**Negative-mode polar metabolites of uninjected stage 41 Xenopus tropicalis tadpoles**

Pools of ten whole Xenopus tropicalis tadpoles at stage 41 were extracted for water-soluble metabolites. The extracts were measured on a targeted HILIC LC-MS/MS panel in negative ionisation mode. These uninjected tadpoles served as controls for an IMPDH2 mRNA overexpression study.

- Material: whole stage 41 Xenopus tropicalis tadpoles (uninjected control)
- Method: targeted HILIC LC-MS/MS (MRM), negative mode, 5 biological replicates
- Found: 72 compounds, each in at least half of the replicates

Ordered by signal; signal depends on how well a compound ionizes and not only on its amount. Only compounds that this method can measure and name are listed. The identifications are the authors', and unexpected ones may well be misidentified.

| Rank | Metabolite |
| --- | --- |
| 1 | Glucose 6-phosphate |
| 2 | IMP |
| 3 | Hypoxanthine |
| 4 | Glutathione |
| 5 | N-Acetylaspartylglutamic acid |
| 6 | UDP-N-acetylglucosamine |
| 7 | Ribose 5-phosphate |
| 8 | Xanthine |
| 9 | Hexose phosphate |
| 10 | N-Acetylaspartic acid |
| 11 | Ribulose 5-phosphate |
| 12 | Uracil |
| 13 | Adenine |
| 14 | Linoleic acid |
| 15 | Sedoheptulose 7-phosphate |
| 16 | N-Acetylneuraminic acid |
| 17 | Glutathione disulfide |
| 18 | Pantothenic acid |
| 19 | Lactic acid |
| 20 | Biotin |
| 21 | Erythronic acid or Threonic acid |
| 22 | Pseudouridine |
| 23 | Phosphoethanolamine |
| 24 | UDP-Glucose |
| 25 | 3-Hydroxybutyric acid |
| 26 | Citrulline |
| 27 | Glucose |
| 28 | N-Acetylalanine |
| 29 | 2-Oxoglutaric acid |
| 30 | 2-Aminoadipic acid |
| 31 | AMP |
| 32 | Inositol |
| 33 | 2-Phosphoglyceric acid or 3-Phosphoglyceric acid |
| 34 | 2-Hydroxyglutaric acid |
| 35 | Homogentisic acid |
| 36 | Azelaic acid |
| 37 | 2-Hydroxyisobutyric acid or 2-Hydroxybutyric acid |
| 38 | Thymidine |
| 39 | N-Acetylglutamic acid |
| 40 | Cystathionine |
| 41 | Orotic acid |
| 42 | 3-Hydroxyisovaleric acid |
| 43 | dTMP |
| 44 | dCMP |
| 45 | N-Acetylmethionine |
| 46 | Acetylphosphate |
| 47 | Adenylosuccinic acid |
| 48 | Kynurenic acid |
| 49 | N-Acetyltyrosine |
| 50 | Glucuronic acid |
| 51 | N-Acetylserine |
| 52 | Phosphoserine |
| 53 | Guanidoacetic acid |
| 54 | 3-Hydroxyanthranilic acid |
| 55 | Margaric acid |
| 56 | dCDP |
| 57 | Pyruvic acid |
| 58 | Glycerol 3-phosphate |
| 59 | Xanthosine |
| 60 | Sorbitol |
| 61 | Uric acid |
| 62 | N-Acetylglutamine |
| 63 | Xanthurenic acid |
| 64 | Methylsuccinic acid |
| 65 | Glucosamine 6-phosphate |
| 66 | Tetrahydrobiopterin |
| 67 | Glyceraldehyde |
| 68 | NADH |
| 69 | N-Acetylglycine |
| 70 | Indoxyl sulfate |
| 71 | Indole-3-carboxylic acid |
| 72 | cGMP |

Sugar phosphates such as glucose 6-phosphate and ribose 5-phosphate rank highly, along with IMP, hypoxanthine and glutathione. N-acetylaspartate and N-acetylaspartylglutamate are prominent, and these are characteristic of nervous tissue.